Proteome of untreated cultured human cancer cells [1-196 of 7283]

Cultured human cancer cells were lysed whole and their proteins measured without any drug. These cells served as untreated controls at the start of a time course in a study of inhibitors of mitochondrial transcription.

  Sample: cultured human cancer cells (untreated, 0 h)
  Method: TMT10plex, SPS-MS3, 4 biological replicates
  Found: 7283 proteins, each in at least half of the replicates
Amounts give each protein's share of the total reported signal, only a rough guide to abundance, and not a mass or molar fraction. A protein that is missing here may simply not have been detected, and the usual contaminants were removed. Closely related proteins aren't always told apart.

{"Rank": 1, "Gene name": "H2BC4/H2BC15/H2BC9/…", "Protein": "Histone H2B type 1-C/E/F/G/I", "Abundance (%)": 4.4}
{"Rank": 2, "Gene name": "H4C1", "Protein": "Histone H4", "Abundance (%)": 2.9}
{"Rank": 3, "Gene name": "ACTG1", "Protein": "Actin, cytoplasmic 2", "Abundance (%)": 2.8}
{"Rank": 4, "Gene name": "VIM", "Protein": "Vimentin", "Abundance (%)": 2.1}
{"Rank": 5, "Gene name": "H2AC18/H2AC20", "Protein": "Histone H2A type 2-A", "Abundance (%)": 1.4}
{"Rank": 6, "Gene name": "H3C15", "Protein": "Histone H3.2", "Abundance (%)": 1.4}
{"Rank": 7, "Gene name": "HSPA8", "Protein": "Heat shock cognate 71 kDa protein", "Abundance (%)": 1}
{"Rank": 8, "Gene name": "EEF1A1/EEF1A1P5", "Protein": "Elongation factor 1-alpha 1", "Abundance (%)": 0.93}
{"Rank": 9, "Gene name": "H1-2", "Protein": "Histone H1.2", "Abundance (%)": 0.59}
{"Rank": 10, "Gene name": "GAPDH", "Protein": "Glyceraldehyde-3-phosphate dehydrogenase", "Abundance (%)": 0.59}
{"Rank": 11, "Gene name": "SERPINH1", "Protein": "Serpin H1", "Abundance (%)": 0.44}
{"Rank": 12, "Gene name": "HSPD1", "Protein": "60 kDa heat shock protein, mitochondrial", "Abundance (%)": 0.4}
{"Rank": 13, "Gene name": "HSP90AB1", "Protein": "Heat shock protein HSP 90-beta", "Abundance (%)": 0.39}
{"Rank": 14, "Gene name": "TUBB2A", "Protein": "Tubulin beta-2A chain", "Abundance (%)": 0.35}
{"Rank": 15, "Gene name": "PFN1", "Protein": "Profilin-1", "Abundance (%)": 0.35}
{"Rank": 16, "Gene name": "TUBB4B", "Protein": "Tubulin beta-4B chain", "Abundance (%)": 0.34}
{"Rank": 17, "Gene name": "ENO1", "Protein": "Alpha-enolase", "Abundance (%)": 0.33}
{"Rank": 18, "Gene name": "EEF2", "Protein": "Elongation factor 2", "Abundance (%)": 0.29}
{"Rank": 19, "Gene name": "PRDX1", "Protein": "Peroxiredoxin-1", "Abundance (%)": 0.27}
{"Rank": 20, "Gene name": "FLNA", "Protein": "Filamin-A", "Abundance (%)": 0.26}
{"Rank": 21, "Gene name": "NME2", "Protein": "Nucleoside diphosphate kinase B", "Abundance (%)": 0.26}
{"Rank": 22, "Gene name": "HNRNPK", "Protein": "Heterogeneous nuclear ribonucleoprotein K", "Abundance (%)": 0.25}
{"Rank": 23, "Gene name": "MYH9", "Protein": "Myosin-9", "Abundance (%)": 0.25}
{"Rank": 24, "Gene name": "RPL31", "Protein": "Large ribosomal subunit protein eL31", "Abundance (%)": 0.25}
{"Rank": 25, "Gene name": "PPIA", "Protein": "Peptidyl-prolyl cis-trans isomerase A", "Abundance (%)": 0.24}
{"Rank": 26, "Gene name": "RPL6", "Protein": "Large ribosomal subunit protein eL6", "Abundance (%)": 0.23}
{"Rank": 27, "Gene name": "HSP90B1", "Protein": "Endoplasmin", "Abundance (%)": 0.22}
{"Rank": 28, "Gene name": "HNRNPM", "Protein": "Heterogeneous nuclear ribonucleoprotein M", "Abundance (%)": 0.22}
{"Rank": 29, "Gene name": "YWHAE", "Protein": "14-3-3 protein epsilon", "Abundance (%)": 0.22}
{"Rank": 30, "Gene name": "UBA1", "Protein": "Ubiquitin-like modifier-activating enzyme 1", "Abundance (%)": 0.22}
{"Rank": 31, "Gene name": "STIP1", "Protein": "Stress-induced-phosphoprotein 1", "Abundance (%)": 0.21}
{"Rank": 32, "Gene name": "HSPA5", "Protein": "Endoplasmic reticulum chaperone BiP", "Abundance (%)": 0.2}
{"Rank": 33, "Gene name": "DDX5", "Protein": "Probable ATP-dependent RNA helicase DDX5", "Abundance (%)": 0.2}
{"Rank": 34, "Gene name": "NONO", "Protein": "Non-POU domain-containing octamer-binding protein", "Abundance (%)": 0.2}
{"Rank": 35, "Gene name": "DYNC1H1", "Protein": "Cytoplasmic dynein 1 heavy chain 1", "Abundance (%)": 0.2}
{"Rank": 36, "Gene name": "ALDOA", "Protein": "Fructose-bisphosphate aldolase A", "Abundance (%)": 0.2}
{"Rank": 37, "Gene name": "H2BC21/H2BC3/H2BC17/…", "Protein": "Histone H2B type 2-E", "Abundance (%)": 0.2}
{"Rank": 38, "Gene name": "CALR", "Protein": "Calreticulin", "Abundance (%)": 0.2}
{"Rank": 39, "Gene name": "NPM1", "Protein": "Nucleophosmin", "Abundance (%)": 0.19}
{"Rank": 40, "Gene name": "NCL", "Protein": "Nucleolin", "Abundance (%)": 0.19}
{"Rank": 41, "Gene name": "VCP", "Protein": "Transitional endoplasmic reticulum ATPase", "Abundance (%)": 0.19}
{"Rank": 42, "Gene name": "RPL3", "Protein": "Large ribosomal subunit protein uL3", "Abundance (%)": 0.19}
{"Rank": 43, "Gene name": "RPL5", "Protein": "Large ribosomal subunit protein uL18", "Abundance (%)": 0.19}
{"Rank": 44, "Gene name": "PLEC", "Protein": "Plectin", "Abundance (%)": 0.18}
{"Rank": 45, "Gene name": "RPL21", "Protein": "Large ribosomal subunit protein eL21", "Abundance (%)": 0.18}
{"Rank": 46, "Gene name": "PRDX3", "Protein": "Thioredoxin-dependent peroxide reductase, mitochondrial", "Abundance (%)": 0.18}
{"Rank": 47, "Gene name": "RPL23A", "Protein": "Large ribosomal subunit protein uL23", "Abundance (%)": 0.18}
{"Rank": 48, "Gene name": "RPS17", "Protein": "Small ribosomal subunit protein eS17", "Abundance (%)": 0.17}
{"Rank": 49, "Gene name": "P4HB", "Protein": "Protein disulfide-isomerase", "Abundance (%)": 0.17}
{"Rank": 50, "Gene name": "VCL", "Protein": "Vinculin", "Abundance (%)": 0.17}
{"Rank": 51, "Gene name": "EPRS1", "Protein": "Bifunctional glutamate/proline--tRNA ligase", "Abundance (%)": 0.17}
{"Rank": 52, "Gene name": "HSPA9", "Protein": "Stress-70 protein, mitochondrial", "Abundance (%)": 0.17}
{"Rank": 53, "Gene name": "TKT", "Protein": "Transketolase", "Abundance (%)": 0.17}
{"Rank": 54, "Gene name": "PDIA3", "Protein": "Protein disulfide-isomerase A3", "Abundance (%)": 0.17}
{"Rank": 55, "Gene name": "TPM2", "Protein": "Beta tropomyosin isoform", "Abundance (%)": 0.17}
{"Rank": 56, "Gene name": "KHSRP", "Protein": "Far upstream element-binding protein 2", "Abundance (%)": 0.16}
{"Rank": 57, "Gene name": "HNRNPA3", "Protein": "Heterogeneous nuclear ribonucleoprotein A3", "Abundance (%)": 0.16}
{"Rank": 58, "Gene name": "MYH10", "Protein": "Myosin-10", "Abundance (%)": 0.16}
{"Rank": 59, "Gene name": "PRKDC", "Protein": "DNA-dependent protein kinase catalytic subunit", "Abundance (%)": 0.16}
{"Rank": 60, "Gene name": "TPR", "Protein": "Nucleoprotein TPR", "Abundance (%)": 0.16}
{"Rank": 61, "Gene name": "FASN", "Protein": "Fatty acid synthase", "Abundance (%)": 0.16}
{"Rank": 62, "Gene name": "HNRNPU", "Protein": "Heterogeneous nuclear ribonucleoprotein U", "Abundance (%)": 0.15}
{"Rank": 63, "Gene name": "MTHFD1", "Protein": "C-1-tetrahydrofolate synthase, cytoplasmic", "Abundance (%)": 0.15}
{"Rank": 64, "Gene name": "TPI1", "Protein": "Triosephosphate isomerase", "Abundance (%)": 0.15}
{"Rank": 65, "Gene name": "TUBA1C", "Protein": "Tubulin alpha-1C chain", "Abundance (%)": 0.14}
{"Rank": 66, "Gene name": "ILF3", "Protein": "Interleukin enhancer-binding factor 3", "Abundance (%)": 0.14}
{"Rank": 67, "Gene name": "RPL28", "Protein": "Large ribosomal subunit protein eL28", "Abundance (%)": 0.14}
{"Rank": 68, "Gene name": "SYNCRIP", "Protein": "Heterogeneous nuclear ribonucleoprotein Q", "Abundance (%)": 0.14}
{"Rank": 69, "Gene name": "GPI", "Protein": "Glucose-6-phosphate isomerase", "Abundance (%)": 0.14}
{"Rank": 70, "Gene name": "SFPQ", "Protein": "Splicing factor, proline- and glutamine-rich", "Abundance (%)": 0.14}
{"Rank": 71, "Gene name": "RPL27A", "Protein": "Large ribosomal subunit protein uL15", "Abundance (%)": 0.14}
{"Rank": 72, "Gene name": "PRDX2", "Protein": "Peroxiredoxin-2", "Abundance (%)": 0.14}
{"Rank": 73, "Gene name": "IGF2BP1", "Protein": "Insulin-like growth factor 2 mRNA-binding protein 1", "Abundance (%)": 0.13}
{"Rank": 74, "Gene name": "HSP90AA1", "Protein": "Heat shock protein HSP 90-alpha", "Abundance (%)": 0.13}
{"Rank": 75, "Gene name": "SPTAN1", "Protein": "Spectrin alpha chain, non-erythrocytic 1", "Abundance (%)": 0.13}
{"Rank": 76, "Gene name": "EIF3A", "Protein": "Eukaryotic translation initiation factor 3 subunit A", "Abundance (%)": 0.13}
{"Rank": 77, "Gene name": "CCT5", "Protein": "T-complex protein 1 subunit epsilon", "Abundance (%)": 0.13}
{"Rank": 78, "Gene name": "LDHB", "Protein": "L-lactate dehydrogenase B chain", "Abundance (%)": 0.13}
{"Rank": 79, "Gene name": "RPL17", "Protein": "Large ribosomal subunit protein uL22", "Abundance (%)": 0.13}
{"Rank": 80, "Gene name": "CCT2", "Protein": "T-complex protein 1 subunit beta", "Abundance (%)": 0.13}
{"Rank": 81, "Gene name": "ADAR", "Protein": "Double-stranded RNA-specific adenosine deaminase", "Abundance (%)": 0.13}
{"Rank": 82, "Gene name": "ATP5F1A", "Protein": "ATP synthase F(1) complex subunit alpha, mitochondrial", "Abundance (%)": 0.13}
{"Rank": 83, "Gene name": "EIF2S2", "Protein": "Eukaryotic translation initiation factor 2 subunit 2", "Abundance (%)": 0.13}
{"Rank": 84, "Gene name": "RPLP2", "Protein": "Large ribosomal subunit protein P2", "Abundance (%)": 0.12}
{"Rank": 85, "Gene name": "RPS3", "Protein": "Small ribosomal subunit protein uS3", "Abundance (%)": 0.12}
{"Rank": 86, "Gene name": "ACLY", "Protein": "ATP-citrate synthase", "Abundance (%)": 0.12}
{"Rank": 87, "Gene name": "RPL7A", "Protein": "Large ribosomal subunit protein eL8", "Abundance (%)": 0.12}
{"Rank": 88, "Gene name": "SPTBN1", "Protein": "Spectrin beta chain, non-erythrocytic 1", "Abundance (%)": 0.12}
{"Rank": 89, "Gene name": "HNRNPD", "Protein": "Heterogeneous nuclear ribonucleoprotein D0", "Abundance (%)": 0.12}
{"Rank": 90, "Gene name": "RPS25", "Protein": "Small ribosomal subunit protein eS25", "Abundance (%)": 0.12}
{"Rank": 91, "Gene name": "CALM3/CALM2/CALM1", "Protein": "Calmodulin-3", "Abundance (%)": 0.12}
{"Rank": 92, "Gene name": "HNRNPA0", "Protein": "Heterogeneous nuclear ribonucleoprotein A0", "Abundance (%)": 0.12}
{"Rank": 93, "Gene name": "TLN1", "Protein": "Talin-1", "Abundance (%)": 0.11}
{"Rank": 94, "Gene name": "SLC25A6", "Protein": "ADP/ATP translocase 3", "Abundance (%)": 0.11}
{"Rank": 95, "Gene name": "RPS11", "Protein": "Small ribosomal subunit protein uS17", "Abundance (%)": 0.11}
{"Rank": 96, "Gene name": "ATP5F1B", "Protein": "ATP synthase F(1) complex subunit beta, mitochondrial", "Abundance (%)": 0.11}
{"Rank": 97, "Gene name": "EIF5A/EIF5AL1", "Protein": "Eukaryotic translation initiation factor 5A-1", "Abundance (%)": 0.11}
{"Rank": 98, "Gene name": "NUMA1", "Protein": "Nuclear mitotic apparatus protein 1", "Abundance (%)": 0.11}
{"Rank": 99, "Gene name": "RPS7", "Protein": "Small ribosomal subunit protein eS7", "Abundance (%)": 0.11}
{"Rank": 100, "Gene name": "ACTN4", "Protein": "Alpha-actinin-4", "Abundance (%)": 0.11}
{"Rank": 101, "Gene name": "PRKCSH", "Protein": "Glucosidase 2 subunit beta", "Abundance (%)": 0.11}
{"Rank": 102, "Gene name": "RPS4X", "Protein": "Small ribosomal subunit protein eS4, X isoform", "Abundance (%)": 0.11}
{"Rank": 103, "Gene name": "PARP1", "Protein": "Poly [ADP-ribose] polymerase 1", "Abundance (%)": 0.11}
{"Rank": 104, "Gene name": "TOP1", "Protein": "DNA topoisomerase 1", "Abundance (%)": 0.11}
{"Rank": 105, "Gene name": "LRPPRC", "Protein": "Leucine-rich PPR motif-containing protein, mitochondrial", "Abundance (%)": 0.1}
{"Rank": 106, "Gene name": "PDIA4", "Protein": "Protein disulfide-isomerase A4", "Abundance (%)": 0.1}
{"Rank": 107, "Gene name": "CCT6A", "Protein": "T-complex protein 1 subunit zeta", "Abundance (%)": 0.1}
{"Rank": 108, "Gene name": "RPS5", "Protein": "Small ribosomal subunit protein uS7", "Abundance (%)": 0.1}
{"Rank": 109, "Gene name": "EIF4G1", "Protein": "Eukaryotic translation initiation factor 4 gamma 1", "Abundance (%)": 0.1}
{"Rank": 110, "Gene name": "PCNA", "Protein": "Proliferating cell nuclear antigen", "Abundance (%)": 0.1}
{"Rank": 111, "Gene name": "HDLBP", "Protein": "Vigilin", "Abundance (%)": 0.1}
{"Rank": 112, "Gene name": "RPS3A", "Protein": "Small ribosomal subunit protein eS1", "Abundance (%)": 0.1}
{"Rank": 113, "Gene name": "HSPA4", "Protein": "Heat shock 70 kDa protein 4", "Abundance (%)": 0.1}
{"Rank": 114, "Gene name": "CLTC", "Protein": "Clathrin heavy chain 1", "Abundance (%)": 0.1}
{"Rank": 115, "Gene name": "GCN1", "Protein": "Stalled ribosome sensor GCN1", "Abundance (%)": 0.1}
{"Rank": 116, "Gene name": "MATR3", "Protein": "Matrin-3", "Abundance (%)": 0.099}
{"Rank": 117, "Gene name": "RPS12", "Protein": "Small ribosomal subunit protein eS12", "Abundance (%)": 0.098}
{"Rank": 118, "Gene name": "NASP", "Protein": "Nuclear autoantigenic sperm protein", "Abundance (%)": 0.097}
{"Rank": 119, "Gene name": "SSB", "Protein": "Lupus La protein", "Abundance (%)": 0.096}
{"Rank": 120, "Gene name": "XRCC6", "Protein": "X-ray repair cross-complementing protein 6", "Abundance (%)": 0.096}
{"Rank": 121, "Gene name": "YARS1", "Protein": "Tyrosine--tRNA ligase, cytoplasmic", "Abundance (%)": 0.096}
{"Rank": 122, "Gene name": "SND1", "Protein": "Staphylococcal nuclease domain-containing protein 1", "Abundance (%)": 0.095}
{"Rank": 123, "Gene name": "RPN1", "Protein": "Dolichyl-diphosphooligosaccharide--protein glycosyltransferase subunit 1", "Abundance (%)": 0.095}
{"Rank": 124, "Gene name": "CFL1", "Protein": "Cofilin-1", "Abundance (%)": 0.094}
{"Rank": 125, "Gene name": "PKM", "Protein": "Pyruvate kinase PKM", "Abundance (%)": 0.094}
{"Rank": 126, "Gene name": "DDX21", "Protein": "Nucleolar RNA helicase 2", "Abundance (%)": 0.093}
{"Rank": 127, "Gene name": "RPS20", "Protein": "Small ribosomal subunit protein uS10", "Abundance (%)": 0.093}
{"Rank": 128, "Gene name": "EIF4A1", "Protein": "Eukaryotic initiation factor 4A-I", "Abundance (%)": 0.092}
{"Rank": 129, "Gene name": "EIF3C/EIF3CL", "Protein": "Eukaryotic translation initiation factor 3 subunit C", "Abundance (%)": 0.092}
{"Rank": 130, "Gene name": "NOP56", "Protein": "Nucleolar protein 56", "Abundance (%)": 0.092}
{"Rank": 131, "Gene name": "PRPF8", "Protein": "Pre-mRNA-processing-splicing factor 8", "Abundance (%)": 0.092}
{"Rank": 132, "Gene name": "RPL19", "Protein": "Large ribosomal subunit protein eL19", "Abundance (%)": 0.092}
{"Rank": 133, "Gene name": "SMC4", "Protein": "Structural maintenance of chromosomes protein 4", "Abundance (%)": 0.091}
{"Rank": 134, "Gene name": "MKI67", "Protein": "Proliferation marker protein Ki-67", "Abundance (%)": 0.09}
{"Rank": 135, "Gene name": "HMGB1/HMGB1P1", "Protein": "High mobility group protein B1", "Abundance (%)": 0.089}
{"Rank": 136, "Gene name": "HSPA1B/HSPA1A", "Protein": "Heat shock 70 kDa protein 1B", "Abundance (%)": 0.089}
{"Rank": 137, "Gene name": "RRBP1", "Protein": "Ribosome-binding protein 1", "Abundance (%)": 0.088}
{"Rank": 138, "Gene name": "ATIC", "Protein": "Bifunctional purine biosynthesis protein ATIC", "Abundance (%)": 0.088}
{"Rank": 139, "Gene name": "HSPE1-MOB4", "Protein": "10 kDa heat shock protein, mitochondrial", "Abundance (%)": 0.088}
{"Rank": 140, "Gene name": "PSIP1", "Protein": "PC4 and SFRS1-interacting protein", "Abundance (%)": 0.088}
{"Rank": 141, "Gene name": "PGK1", "Protein": "Phosphoglycerate kinase 1", "Abundance (%)": 0.087}
{"Rank": 142, "Gene name": "TRIM28", "Protein": "Transcription intermediary factor 1-beta", "Abundance (%)": 0.087}
{"Rank": 143, "Gene name": "CACYBP", "Protein": "Calcyclin-binding protein", "Abundance (%)": 0.087}
{"Rank": 144, "Gene name": "LARS1", "Protein": "Leucine--tRNA ligase, cytoplasmic", "Abundance (%)": 0.087}
{"Rank": 145, "Gene name": "CHD4", "Protein": "Chromodomain-helicase-DNA-binding protein 4", "Abundance (%)": 0.087}
{"Rank": 146, "Gene name": "MDH2", "Protein": "Malate dehydrogenase, mitochondrial", "Abundance (%)": 0.087}
{"Rank": 147, "Gene name": "CCT8", "Protein": "T-complex protein 1 subunit theta", "Abundance (%)": 0.086}
{"Rank": 148, "Gene name": "TCOF1", "Protein": "Treacle protein", "Abundance (%)": 0.085}
{"Rank": 149, "Gene name": "IMMT", "Protein": "MICOS complex subunit MIC60", "Abundance (%)": 0.085}
{"Rank": 150, "Gene name": "LUC7L2", "Protein": "Luc7-like protein", "Abundance (%)": 0.084}
{"Rank": 151, "Gene name": "PDCD6IP", "Protein": "Programmed cell death 6-interacting protein", "Abundance (%)": 0.084}
{"Rank": 152, "Gene name": "PSMC6", "Protein": "26S proteasome regulatory subunit 10B", "Abundance (%)": 0.084}
{"Rank": 153, "Gene name": "PRRC2C", "Protein": "Protein PRRC2C", "Abundance (%)": 0.084}
{"Rank": 154, "Gene name": "PPIB", "Protein": "Peptidyl-prolyl cis-trans isomerase B", "Abundance (%)": 0.084}
{"Rank": 155, "Gene name": "HNRNPL", "Protein": "Heterogeneous nuclear ribonucleoprotein L", "Abundance (%)": 0.083}
{"Rank": 156, "Gene name": "SF3B2", "Protein": "Splicing factor 3B subunit 2", "Abundance (%)": 0.083}
{"Rank": 157, "Gene name": "CAP1", "Protein": "Adenylyl cyclase-associated protein 1", "Abundance (%)": 0.082}
{"Rank": 158, "Gene name": "NES", "Protein": "Nestin", "Abundance (%)": 0.082}
{"Rank": 159, "Gene name": "RUVBL1", "Protein": "RuvB-like 1", "Abundance (%)": 0.081}
{"Rank": 160, "Gene name": "RPS27A", "Protein": "Ubiquitin-ribosomal protein eS31 fusion protein", "Abundance (%)": 0.081}
{"Rank": 161, "Gene name": "HNRNPA1/HNRNPA1L3/HNRNPA1L2", "Protein": "Heterogeneous nuclear ribonucleoprotein A1", "Abundance (%)": 0.081}
{"Rank": 162, "Gene name": "FERMT2", "Protein": "Fermitin family homolog 2", "Abundance (%)": 0.081}
{"Rank": 163, "Gene name": "RPL23", "Protein": "Large ribosomal subunit protein uL14", "Abundance (%)": 0.081}
{"Rank": 164, "Gene name": "CSDE1", "Protein": "Cold shock domain-containing protein E1", "Abundance (%)": 0.08}
{"Rank": 165, "Gene name": "LONP1", "Protein": "Lon protease homolog, mitochondrial", "Abundance (%)": 0.08}
{"Rank": 166, "Gene name": "AARS1", "Protein": "Alanine--tRNA ligase, cytoplasmic", "Abundance (%)": 0.08}
{"Rank": 167, "Gene name": "GTF2I", "Protein": "General transcription factor II-I", "Abundance (%)": 0.08}
{"Rank": 168, "Gene name": "CCT7", "Protein": "T-complex protein 1 subunit eta", "Abundance (%)": 0.08}
{"Rank": 169, "Gene name": "PA2G4", "Protein": "Proliferation-associated protein 2G4", "Abundance (%)": 0.08}
{"Rank": 170, "Gene name": "DDX42", "Protein": "ATP-dependent RNA helicase DDX42", "Abundance (%)": 0.079}
{"Rank": 171, "Gene name": "KTN1", "Protein": "Kinectin", "Abundance (%)": 0.079}
{"Rank": 172, "Gene name": "EIF4B", "Protein": "Eukaryotic translation initiation factor 4B", "Abundance (%)": 0.079}
{"Rank": 173, "Gene name": "ACAT1", "Protein": "Acetyl-CoA acetyltransferase, mitochondrial", "Abundance (%)": 0.078}
{"Rank": 174, "Gene name": "LDHA", "Protein": "L-lactate dehydrogenase A chain", "Abundance (%)": 0.078}
{"Rank": 175, "Gene name": "PSAT1", "Protein": "Phosphoserine aminotransferase", "Abundance (%)": 0.078}
{"Rank": 176, "Gene name": "RCC2", "Protein": "Protein RCC2", "Abundance (%)": 0.078}
{"Rank": 177, "Gene name": "EEF1G", "Protein": "Elongation factor 1-gamma", "Abundance (%)": 0.077}
{"Rank": 178, "Gene name": "UBTF", "Protein": "Nucleolar transcription factor 1", "Abundance (%)": 0.076}
{"Rank": 179, "Gene name": "HP1BP3", "Protein": "Heterochromatin protein 1-binding protein 3", "Abundance (%)": 0.076}
{"Rank": 180, "Gene name": "MDH1", "Protein": "Malate dehydrogenase, cytoplasmic", "Abundance (%)": 0.075}
{"Rank": 181, "Gene name": "HYOU1", "Protein": "Hypoxia up-regulated protein 1", "Abundance (%)": 0.075}
{"Rank": 182, "Gene name": "PCM1", "Protein": "Pericentriolar material 1 protein", "Abundance (%)": 0.075}
{"Rank": 183, "Gene name": "HNRNPA2B1", "Protein": "Heterogeneous nuclear ribonucleoproteins A2/B1", "Abundance (%)": 0.075}
{"Rank": 184, "Gene name": "LMNB1", "Protein": "Lamin-B1", "Abundance (%)": 0.074}
{"Rank": 185, "Gene name": "PSMC4", "Protein": "26S proteasome regulatory subunit 6B", "Abundance (%)": 0.074}
{"Rank": 186, "Gene name": "MACF1", "Protein": "Microtubule actin crosslinking factor 1", "Abundance (%)": 0.074}
{"Rank": 187, "Gene name": "ANXA6", "Protein": "Annexin A6", "Abundance (%)": 0.073}
{"Rank": 188, "Gene name": "RPS2", "Protein": "Small ribosomal subunit protein uS5", "Abundance (%)": 0.073}
{"Rank": 189, "Gene name": "TPT1", "Protein": "Translationally-controlled tumor protein", "Abundance (%)": 0.073}
{"Rank": 190, "Gene name": "MSN", "Protein": "Moesin", "Abundance (%)": 0.073}
{"Rank": 191, "Gene name": "H2AZ2/H2AZ1", "Protein": "Histone H2A.V", "Abundance (%)": 0.073}
{"Rank": 192, "Gene name": "DNM1L", "Protein": "Dynamin-1-like protein", "Abundance (%)": 0.073}
{"Rank": 193, "Gene name": "HADHA", "Protein": "Trifunctional enzyme subunit alpha, mitochondrial", "Abundance (%)": 0.073}
{"Rank": 194, "Gene name": "HSPB1", "Protein": "Heat shock protein beta-1", "Abundance (%)": 0.072}
{"Rank": 195, "Gene name": "IARS1", "Protein": "Isoleucine--tRNA ligase, cytoplasmic", "Abundance (%)": 0.072}
{"Rank": 196, "Gene name": "GART", "Protein": "Trifunctional purine biosynthetic protein adenosine-3", "Abundance (%)": 0.072}

The most abundant proteins are the usual ones of a proliferating cell line: histones, cytoplasmic actin, vimentin, chaperones such as HSPA8 and HSP90AB1, glycolytic enzymes and cytosolic ribosomal proteins.